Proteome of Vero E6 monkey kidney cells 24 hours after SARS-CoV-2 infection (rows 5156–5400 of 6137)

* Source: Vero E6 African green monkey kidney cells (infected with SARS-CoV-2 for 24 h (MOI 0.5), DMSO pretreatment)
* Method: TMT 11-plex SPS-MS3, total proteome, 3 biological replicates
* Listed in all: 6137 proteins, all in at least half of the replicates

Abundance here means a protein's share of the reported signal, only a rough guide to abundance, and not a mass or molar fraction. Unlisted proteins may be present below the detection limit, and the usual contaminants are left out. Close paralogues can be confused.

* DnaJ heat shock protein family (Hsp40) member C1 (DNAJC1) [A0A0D9RJ79]	35 ppm
* Zinc finger CCHC-type containing 2 (ZCCHC2) [A0A0D9S015]	35 ppm
* Checkpoint with forkhead and ring finger domains (CHFR) [A0A0D9S5R7]	35 ppm
* L3MBTL histone methyl-lysine binding protein 3 (L3MBTL3) [A0A0D9RVK6]	35 ppm
* Lysosomal trafficking regulator (LYST) [A0A0D9RBN0]	35 ppm
* Exostosin glycosyltransferase 2 (EXT2) [A0A0D9QZS3]	35 ppm
* Fibroblast growth factor (FGF2) [A0A0D9QUJ0]	35 ppm
* NudC domain containing 3 (NUDCD3) [A0A0D9RSV2]	35 ppm
* Galactose-1-phosphate uridylyltransferase (GALT) [A0A0D9RCQ7]	35 ppm
* Calponin-homology (CH) domain-containing protein (A0A0D9QVE7)	35 ppm
* Phospholysine phosphohistidine inorganic pyrophosphate phosphatase (LHPP) [A0A0D9QWX3]	35 ppm
* BAF chromatin remodeling complex subunit BCL7A (BCL7A) [A0A0D9S4T4]	35 ppm
* HtrA serine peptidase 1 (HTRA1) [A0A0D9QX48]	35 ppm
* Serine/threonine kinase 26 (STK26) [A0A0D9R666]	35 ppm
* Chromobox 4 (CBX4) [A0A0D9S4A2]	35 ppm
* G protein signaling modulator 1 (GPSM1) [A0A0D9RTA0]	35 ppm
* Establishment of sister chromatid cohesion N-acetyltransferase 2 (ESCO2) [A0A0D9RTV4]	35 ppm
* High mobility group 20A (HMG20A) [A0A0D9RQG2]	35 ppm
* Mitochondrial import inner membrane translocase subunit TIM17 (A0A0D9SBZ2)	35 ppm
* Suppressor of IKBKE 1 (SIKE1) [A0A0D9S677]	35 ppm
* C-Maf inducing protein (CMIP) [A0A0D9S178]	35 ppm
* Sorting nexin 15 (SNX15) [A0A0D9R5F3]	35 ppm
* Carboxypeptidase M (CPM) [A0A0D9QW55]	35 ppm
* KIAA1671 (KIAA1671) [A0A0D9RCW6]	35 ppm
* Centrosomal protein 152 (CEP152) [A0A0D9RDT4]	35 ppm
* Calcium load-activated calcium channel (TMCO1) [A0A0D9REE9]	35 ppm
* Myotubularin 1 (MTM1) [A0A0D9R468]	35 ppm
* UBA like domain containing 1 (UBALD1) [A0A0D9R9Q6]	35 ppm
* Dedicator of cytokinesis 5 (DOCK5) [A0A0D9RUB2]	35 ppm
* Ectopic P-granules autophagy protein 5 homolog (EPG5) [A0A0D9RZE1]	35 ppm
* Ubiquinol-cytochrome c reductase complex assembly factor 3 (UQCC3) [A0A0D9R2V3]	35 ppm
* Dehydrogenase/reductase 7B (DHRS7B) [A0A0D9R5Q7]	34 ppm
* TraB domain containing (TRABD) [A0A0D9QYB6]	34 ppm
* CXXC finger protein 1 (CXXC1) [A0A0D9RZQ4]	34 ppm
* Non-specific serine/threonine protein kinase (MELK) [A0A0D9REB2]	34 ppm
* Cerebellar degeneration related protein 2 like (CDR2L) [A0A0D9QX94]	34 ppm
* Phosphatidylinositol glycan anchor biosynthesis class O (PIGO) [A0A0D9RD25]	34 ppm
* Leucine rich repeat and sterile alpha motif containing 1 (LRSAM1) [A0A0D9RMQ7]	34 ppm
* Dynein cytoplasmic 2 light intermediate chain 1 (DYNC2LI1) [A0A0D9RKF3]	34 ppm
* Ubiquitin specific peptidase 25 (USP25) [A0A0D9R913]	34 ppm
* O-phosphoseryl-tRNA(Sec) selenium transferase (SEPSECS) [A0A0D9RVP2]	34 ppm
* Ring finger protein 123 (RNF123) [A0A0D9RQ40]	34 ppm
* Leucine rich repeat containing 8 VRAC subunit C (LRRC8C) [A0A0D9S6T0]	34 ppm
* Protein kinase domain-containing protein (A0A0D9RNU9)	34 ppm
* Peptidylprolyl isomerase like 2 (PPIL2) [A0A0D9RM34]	34 ppm
* Phosphodiesterase (PDE1C) [A0A0D9RQP8]	34 ppm
* MER proto-oncogene, tyrosine kinase (MERTK) [A0A0D9RW84]	34 ppm
* Origin recognition complex subunit 1 (ORC1) [A0A0D9S7A1]	34 ppm
* Derlin (DERL1) [A0A0D9RE57]	34 ppm
* Mindbomb E3 ubiquitin protein ligase 2 (MIB2) [A0A0D9S8X2]	34 ppm
* Runt-related transcription factor (RUNX2) [A0A0D9RJ75]	34 ppm
* Cellular repressor of E1A stimulated genes 1 (CREG1) [A0A0D9REW3]	34 ppm
* Transcription initiation factor IIA subunit 2 (A0A0D9SB85)	34 ppm
* Phosphatase and actin regulator (PHACTR2) [A0A0D9RWZ2]	34 ppm
* AP complex subunit sigma (AP1S2) [A0A0D9RQS9]	34 ppm
* Cytokine receptor like factor 1 (CRLF1) [A0A0D9QZ39]	34 ppm
* UDP-N-acetylglucosamine pyrophosphorylase 1 like 1 (UAP1L1) [A0A0D9RV80]	34 ppm
* Salvador family WW domain containing protein 1 (SAV1) [A0A0D9RRJ1]	34 ppm
* WD repeat domain 11 (WDR11) [A0A0D9QXD0]	34 ppm
* DEAD-box helicase 49 (DDX49) [A0A0D9QYW3]	34 ppm
* Retinol saturase (RETSAT) [A0A0D9RU87]	34 ppm
* Integrator complex subunit 8 (INTS8) [A0A0D9RJC6]	34 ppm
* Lysosomal associated membrane protein 2 (LAMP2) [A0A0D9S0F9]	34 ppm
* Trinucleotide repeat containing adaptor 6B (TNRC6B) [A0A0D9R119]	34 ppm
* Heart development protein with EGF like domains 1 (HEG1) [A0A0D9R6C3]	34 ppm
* RING-type domain-containing protein (A0A0D9S7H6)	34 ppm
* Interferon regulatory factor 3 (IRF3) [A0A0D9S3X7]	33 ppm
* Dual specificity protein phosphatase (DUSP9) [A0A0D9R3M5]	33 ppm
* Glucocorticoid modulatory element binding protein 1 (GMEB1) [A0A0D9S806]	33 ppm
* MAF bZIP transcription factor G (MAFG) [A0A0D9S4P6]	33 ppm
* GDT1 family protein (TMEM165) [A0A0D9QY96]	33 ppm
* PHD finger protein 2 (PHF2) [A0A0D9R3Z1]	33 ppm
* ATP binding cassette subfamily A member 3 (ABCA3) [A0A0D9REA9]	33 ppm
* Multiple inositol-polyphosphate phosphatase 1 (MINPP1) [A0A0D9R3P3]	33 ppm
* Glycerol-3-phosphate acyltransferase 3 (GPAT3) [A0A0D9QWI0]	33 ppm
* Acyl-CoA dehydrogenase family member 8 (ACAD8) [A0A0D9S4X9]	33 ppm
* ARVCF delta catenin family member (ARVCF) [A0A0D9RHR6]	33 ppm
* Retinoic acid induced 1 (RAI1) [A0A0D9R7U0]	33 ppm
* Phosphatidylserine decarboxylase proenzyme, mitochondrial (PISD) [A0A0D9R8F5]	33 ppm
* Plakophilin 3 (PKP3) [A0A0D9RFA5]	33 ppm
* Selenoprotein O (SELENOO) [A0A0D9QYB4]	33 ppm
* Pre-mRNA processing factor 40 homolog B (PRPF40B) [A0A0D9R177]	33 ppm
* Palladin, cytoskeletal associated protein (PALLD) [A0A0D9S220]	33 ppm
* ATP binding cassette subfamily B member 10 (ABCB10) [A0A0D9RE00]	33 ppm
* Angiomotin like 2 (AMOTL2) [A0A0D9REJ6]	33 ppm
* Syntaxin 16 (STX16) [A0A0D9RSR3]	33 ppm
* Tetratricopeptide repeat domain 7A (TTC7A) [A0A0D9RM58]	33 ppm
* Transducin beta like 1 X-linked receptor 1 (TBL1XR1) [A0A0D9RKG3]	33 ppm
* Dynamin binding protein (DNMBP) [A0A0D9R043]	33 ppm
* HECT domain and ankyrin repeat containing E3 ubiquitin protein ligase 1 (HACE1) [A0A0D9RQD3]	33 ppm
* Outer dense fiber of sperm tails 2 (ODF2) [A0A0D9RP16]	33 ppm
* Tyrosine-protein kinase (TYK2) [A0A0D9R4G8]	33 ppm
* Junction mediating and regulatory protein, p53 cofactor (JMY) [A0A0D9RRU5]	32 ppm
* BTB domain containing 2 (BTBD2) [A0A0D9RHI6]	32 ppm
* Nucleoside diphosphate kinase 7 (NME7) [A0A0D9RF97]	32 ppm
* Caspase recruitment domain family member 10 (CARD10) [A0A0D9R4V1]	32 ppm
* Tripartite motif containing 26 (TRIM26) [A0A0D9R721]	32 ppm
* Attractin (ATRN) [A0A0D9RL75]	32 ppm
* Solute carrier family 11 member 2 (SLC11A2) [A0A0D9R0T9]	32 ppm
* Zinc finger and BTB domain containing 11 (ZBTB11) [A0A0D9R1Q9]	32 ppm
* DIS3 like exosome 3'-5' exoribonuclease (DIS3L) [A0A0D9RL23]	32 ppm
* SH3 domain-binding glutamic acid-rich-like protein (SH3BGRL3) [A0A0D9S850]	32 ppm
* DEAD/H-box helicase 11 (DDX11) [A0A0D9RAP8]	32 ppm
* Cytochrome b reductase 1 (CYBRD1) [A0A0D9RQR0]	32 ppm
* Retinal rod rhodopsin-sensitive cGMP 3',5'-cyclic phosphodiesterase subunit delta (PDE6D) [A0A0D9R2T2]	32 ppm
* RAD1 checkpoint DNA exonuclease (RAD1) [A0A0D9RX18]	32 ppm
* Protein arginine methyltransferase 9 (PRMT9) [A0A0D9S1D7]	32 ppm
* DOP1 leucine zipper like protein B (DOP1B) [A0A0D9R8I8]	32 ppm
* Leucine carboxyl methyltransferase 1 (LCMT1) [A0A0D9R2D1]	32 ppm
* Protein tyrosine phosphatase receptor type S (PTPRS) [A0A0D9RC69]	32 ppm
* Zinc finger protein 143 (ZNF143) [A0A0D9QWW6]	32 ppm
* Fatty acid amide hydrolase (FAAH) [A0A0D9S7E2]	32 ppm
* KAT8 regulatory NSL complex subunit 2 (KANSL2) [A0A0D9R1R3]	32 ppm
* SPT7 like, STAGA complex gamma subunit (SUPT7L) [A0A0D9RCZ2]	32 ppm
* PHD finger protein 23 (PHF23) [A0A0D9RHL8]	32 ppm
* Transcription termination factor 1 (TTF1) [A0A0D9RQZ6]	32 ppm
* Chromobox 2 (CBX2) [A0A0D9S499]	32 ppm
* Ribosomal protein S6 kinase C1 (RPS6KC1) [A0A0D9RSM1]	32 ppm
* Mitogen-activated protein kinase kinase kinase 2 (MAP3K2) [A0A0D9RW94]	32 ppm
* Lipase E, hormone sensitive type (LIPE) [A0A0D9S173]	32 ppm
* Ciliary rootlet coiled-coil, rootletin (CROCC) [A0A0D9S8G1]	32 ppm
* Terminal uridylyl transferase 4 (TUT4) [A0A0D9S799]	32 ppm
* Angiotensin II receptor associated protein (AGTRAP) [A0A0D9S8L8]	32 ppm
* Divergent protein kinase domain 2A (DIPK2A) [A0A0D9RG17]	32 ppm
* U6 small nuclear RNA (adenine-(43)-N(6))-methyltransferase (METTL16) [A0A0D9RMS5]	32 ppm
* RAS protein activator like 2 (RASAL2) [A0A0D9RHY0]	32 ppm
* SAGA complex associated factor 29 (SGF29) [A0A0D9R1Q5]	32 ppm
* SAS-6 centriolar assembly protein (SASS6) [A0A0D9S6N2]	31 ppm
* 5-phosphohydroxy-L-lysine phospho-lyase (PHYKPL) [A0A0D9R8D4]	31 ppm
* Signal transducer and activator of transcription (STAT2) [A0A0D9QYN9]	31 ppm
* Actin related protein 5 (ACTR5) [A0A0D9RN57]	31 ppm
* COMM domain containing 10 (COMMD10) [A0A0D9RQJ1]	31 ppm
* Motor neuron and pancreas homeobox 1 (MNX1) [A0A0D9R288]	31 ppm
* FAM86 N-terminal domain-containing protein (A0A0D9R8R2)	31 ppm
* Serine/threonine kinase 11 interacting protein (STK11IP) [A0A0D9R6B1]	31 ppm
* Integrator complex subunit 2 (INTS2) [A0A0D9R0S9]	31 ppm
* Protein dpy-30 homolog (A0A0D9RGF3)	31 ppm
* Polycomb group ring finger 2 (PCGF2) [A0A0D9S3G2]	31 ppm
* AlkB homolog 8, tRNA methyltransferase (ALKBH8) [A0A0D9S2C4]	31 ppm
* Autophagy related 2A (ATG2A) [A0A0D9R4X9]	31 ppm
* Small ArfGAP2 (SMAP2) [A0A0D9S7M8]	31 ppm
* Intersectin 2 (ITSN2) [A0A0D9R7X0]	31 ppm
* Rhomboid 5 homolog 2 (RHBDF2) [A0A0D9QYE1]	31 ppm
* Pleckstrin homology domain containing A7 (PLEKHA7) [A0A0D9QXJ7]	31 ppm
* DENN domain containing 4A (DENND4A) [A0A0D9RKR7]	31 ppm
* LYR motif containing 7 (LYRM7) [A0A0D9RNF0]	31 ppm
* Ferritin (A0A0D9SE11)	31 ppm
* E1A binding protein p400 (EP400) [A0A0D9S5L6]	31 ppm
* 1-acylglycerol-3-phosphate O-acyltransferase 5 (AGPAT5) [A0A0D9RWQ5]	31 ppm
* THAP domain containing 11 (THAP11) [A0A0D9SAX3]	31 ppm
* Cerebral endothelial cell adhesion molecule (CERCAM) [A0A0D9RP07]	31 ppm
* Probable ribosome biogenesis protein C16orf42 homolog (TSR3) [A0A0D9RH55]	31 ppm
* Epithelial cell transforming 2 (ECT2) [A0A0D9RK75]	31 ppm
* MOS proto-oncogene, serine/threonine kinase (MOS) [A0A0D9SB45]	31 ppm
* Ribonuclease P protein subunit p29 (POP4) [A0A0D9QXU9]	31 ppm
* Cytoskeleton associated protein 2 (CKAP2) [A0A0D9RYK4]	31 ppm
* Family with sequence similarity 126 member A (FAM126A) [A0A0D9RN98]	31 ppm
* Zinc finger protein 511 (ZNF511) [A0A0D9R2V6]	31 ppm
* G protein subunit alpha i1 (GNAI1) [A0A0D9RHH6]	31 ppm
* Intraflagellar transport 52 (IFT52) [A0A0D9RNK3]	31 ppm
* Mitogen-activated protein kinase (MAPK8) [A0A0D9RCP6]	31 ppm
* Solute carrier family 15 member 4 (SLC15A4) [A0A0D9S5D9]	31 ppm
* JunD proto-oncogene, AP-1 transcription factor subunit (JUND) [A0A0D9SAZ8]	31 ppm
* Zinc finger FYVE domain-containing protein (ZFYVE9) [A0A0D9S7A3]	31 ppm
* 1-aminocyclopropane-1-carboxylate synthase homolog (inactive) (ACCS) [A0A0D9QZS0]	31 ppm
* Tetraspanin (TSPAN3) [A0A0D9RQF1]	31 ppm
* TSPY like 1 (TSPYL1) [A0A0D9SC98]	31 ppm
* Telomerase associated protein 1 (TEP1) [A0A0D9RVW3]	31 ppm
* Thioredoxin related transmembrane protein 2 (TMX2) [A0A0D9R115]	31 ppm
* Nucleoside diphosphate kinase (NME6) [A0A0D9RTP2]	31 ppm
* Serine/threonine-protein phosphatase 2A 56 kDa regulatory subunit (PPP2R5C) [A0A0D9RD40]	31 ppm
* Interferon related developmental regulator 2 (IFRD2) [A0A0D9RP28]	31 ppm
* GA binding protein transcription factor subunit beta 1 (GABPB1) [A0A0D9REY8]	31 ppm
* DNA-binding protein SATB (SATB2) [A0A0D9RG44]	30 ppm
* Lipolysis stimulated lipoprotein receptor (LSR) [A0A0D9QWW9]	30 ppm
* Sec1 family domain containing 2 (SCFD2) [A0A0D9QY53]	30 ppm
* AarF domain containing kinase 1 (ADCK1) [A0A0D9RH29]	30 ppm
* Centrosomal protein 192 (CEP192) [A0A0D9RY34]	30 ppm
* Brain protein I3 (BRI3) [A0A0D9RYT6]	30 ppm
* NOVA alternative splicing regulator 2 (NOVA2) [A0A0D9S249]	30 ppm
* Squalene epoxidase (SQLE) [A0A0D9RCQ9]	30 ppm
* tRNA selenocysteine 1 associated protein 1 (TRNAU1AP) [A0A0D9S809]	30 ppm
* Mitochondrial ribosomal protein S24 (MRPS24) [A0A0D9RSE8]	30 ppm
* alpha-1,2-Mannosidase (EDEM3) [A0A0D9RK77]	30 ppm
* Sphingolipid transporter 2 (SPNS2) [A0A0D9RL58]	30 ppm
* DDB1 and CUL4 associated factor 5 (DCAF5) [A0A0D9RKY3]	30 ppm
* Family with sequence similarity 207 member A (FAM207A) [A0A0D9R569]	30 ppm
* TIMELESS-interacting protein (TIPIN) [A0A0D9RL28]	30 ppm
* Zinc finger CCCH-type containing 13 (ZC3H13) [A0A0D9RYU7]	30 ppm
* Small nuclear ribonucleoprotein polypeptide F (SNRPF) [A0A0D9S0Q8]	30 ppm
* Craniofacial development protein 1 (CFDP1) [A0A0D9QUM0]	30 ppm
* HECT and RLD domain containing E3 ubiquitin protein ligase family member 1 (HERC1) [A0A0D9RIZ5]	30 ppm
* CDKN2A interacting protein N-terminal like (CDKN2AIPNL) [A0A0D9RMB2]	30 ppm
* Growth arrest specific 1 (GAS1) [A0A0D9SB05]	30 ppm
* CobW C-terminal domain-containing protein (A0A0D9R871)	30 ppm
* Hyaluronan mediated motility receptor (HMMR) [A0A0D9RD36]	30 ppm
* HIRA interacting protein 3 (HIRIP3) [A0A0D9R1F6]	30 ppm
* Methylmalonyl-CoA epimerase (MCEE) [A0A0D9RRU7]	30 ppm
* Kinase (IP6K1) [A0A0D9RQ18]	30 ppm
* Mannosidase beta (MANBA) [A0A0D9QVL6]	30 ppm
* Zinc finger protein 579 (ZNF579) [A0A0D9SE63]	30 ppm
* Zinc finger protein 512B (ZNF512B) [A0A0D9RVW1]	30 ppm
* Family with sequence similarity 177 member A1 (FAM177A1) [A0A0D9RSR8]	30 ppm
* Myosin XVIIIA (MYO18A) [A0A0D9R3X3]	30 ppm
* TSC complex subunit 1 (TSC1) [A0A0D9RR68]	30 ppm
* Kinesin family member 14 (KIF14) [A0A0D9RMN4]	30 ppm
* Microtubule interacting and trafficking domain containing 1 (MITD1) [A0A0D9RXB9]	30 ppm
* RIC8 guanine nucleotide exchange factor B (RIC8B) [A0A0D9S2K3]	30 ppm
* BCL2 associated athanogene 4 (BAG4) [A0A0D9RSH9]	30 ppm
* Deltex E3 ubiquitin ligase 2 (DTX2) [A0A0D9RZV0]	30 ppm
* Cornichon family AMPA receptor auxiliary protein 4 (CNIH4) [A0A0D9RUI1]	30 ppm
* Inositol polyphosphate phosphatase like 1 (INPPL1) [A0A0D9QVX3]	30 ppm
* Thiamine pyrophosphokinase (TPK1) [A0A0D9R414]	30 ppm
* Diacylglycerol kinase (DGKE) [A0A0D9QZV8]	30 ppm
* Pleckstrin homology and RUN domain containing M1 (PLEKHM1) [A0A0D9QUN9]	29 ppm
* XPA, DNA damage recognition and repair factor (XPA) [A0A0D9REW5]	29 ppm
* Molybdenum cofactor sulfurase (MOCOS) [A0A0D9RZA3]	29 ppm
* Interferon regulatory factor (IRF2) [A0A0D9S2E2]	29 ppm
* Arginase (ARG2) [A0A0D9RLH0]	29 ppm
* Hyaluronidase (HYAL1) [A0A0D9RP19]	29 ppm
* Queuine tRNA-ribosyltransferase accessory subunit 2 (QTRT2) [A0A0D9R3K8]	29 ppm
* S-phase cyclin A associated protein in the ER (SCAPER) [A0A0D9RQC7]	29 ppm
* Tripartite motif containing 38 (TRIM38) [A0A0D9R6B9]	29 ppm
* Ral GEF with PH domain and SH3 binding motif 2 (RALGPS2) [A0A0D9RI21]	29 ppm
* Jumonji domain containing 1C (JMJD1C) [A0A0D9R529]	29 ppm
* COMM domain containing 5 (COMMD5) [A0A0D9SBC3]	29 ppm
* Cytosolic iron-sulfur assembly component 2B (CIAO2B) [A0A0D9QX50]	29 ppm
* Centrosomal protein 85 like (CEP85L) [A0A0D9RU53]	29 ppm
* Cyclin dependent kinase 14 (CDK14) [A0A0D9RJ97]	29 ppm
* Hydroxysteroid 17-beta dehydrogenase 7 (HSD17B7) [A0A0D9S357]	29 ppm
* Nephrocystin 4 (NPHP4) [A0A0D9S8T7]	29 ppm
* Solute carrier family 12 member 9 (SLC12A9) [A0A0D9RZG9]	29 ppm
* SH3 binding domain protein 5 like (SH3BP5L) [A0A0D9R998]	29 ppm
* Target of myb1 membrane trafficking protein (TOM1) [A0A0D9R779]	29 ppm
* G protein subunit beta 1 like (GNB1L) [A0A0D9RHM5]	29 ppm
* DEAD-box helicase 56 (DDX56) [A0A0D9RSY3]	29 ppm
* Ring finger protein 31 (RNF31) [A0A0D9RU66]	29 ppm
* ####MET transcriptional regulator MACC1 (MACC1) [A0A0D9RM78]	29 ppm
* Cap binding complex dependent translation initiation factor (CTIF) [A0A0D9RZK0]	29 ppm
* KN motif and ankyrin repeat domains 2 (KANK2) [A0A0D9R3E6]	29 ppm
* DNA polymerase epsilon catalytic subunit (POLE) [A0A0D9S5R2]	29 ppm
* Mitochondrial GTPase 1 (MTG1) [A0A0D9R2R5]	29 ppm
* CDC42 effector protein 3 (CDC42EP3) [A0A0D9SDM6]	29 ppm
* RNA polymerase II associated protein 1 (RPAP1) [A0A0D9R627]	29 ppm
* Nascent polypeptide-associated complex subunit alpha-like UBA domain-containing protein (A0A0D9RAW2)	29 ppm